Homo sapiens FTHL17, Ferritin heavy polypeptide-like 17

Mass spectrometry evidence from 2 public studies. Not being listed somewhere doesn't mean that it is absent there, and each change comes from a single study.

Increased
- human Huh7 hepatoma cells | 10 mM FAC vs untreated | 2.2-fold (n=4)
- human Huh7 hepatoma cells | 10 mM FAC with copper vs untreated | 1.6-fold (n=4)
- human induced pluripotent stem cells 201B7 vs human dermal fibroblasts HDF1388 in culture | iPSC 201B7 vs parental dermal fibroblasts | quantified only in iPSC (n=3)